Proteome of PARK7 knockout HCT116 cells with PARK7 restored versus empty vector

PARK7 knockout HCT116 colorectal cancer cells were transduced with a lentivirus expressing PARK7 or with an empty lentivirus, and their proteomes were compared by label-free mass spectrometry. PARK7 (DJ-1) is a Parkinson's disease gene that the study proposes protects proteins and metabolites from modification by the glycolytic intermediate 1,3-bisphosphoglycerate.

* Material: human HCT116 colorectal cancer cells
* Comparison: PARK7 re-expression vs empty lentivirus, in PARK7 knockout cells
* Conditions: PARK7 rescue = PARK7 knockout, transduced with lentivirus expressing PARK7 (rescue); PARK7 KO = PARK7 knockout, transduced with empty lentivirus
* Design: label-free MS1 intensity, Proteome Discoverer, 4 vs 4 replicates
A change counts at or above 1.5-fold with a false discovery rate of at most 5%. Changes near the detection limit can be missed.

Of 3877 proteins tested, 2 were higher and none lower in “PARK7 rescue” than in “PARK7 KO”.

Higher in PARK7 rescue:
Gene	Description	Factor
PARK7	Parkinson disease protein 7	720×
POLR3C	DNA-directed RNA polymerase III subunit RPC3	3.6×

Restored PARK7 reaches or slightly exceeds the level of the parental cells, and only one other protein, POLR3C, passes the test among 3877. Re-expressing PARK7 therefore does not broadly reshape protein levels in these cells.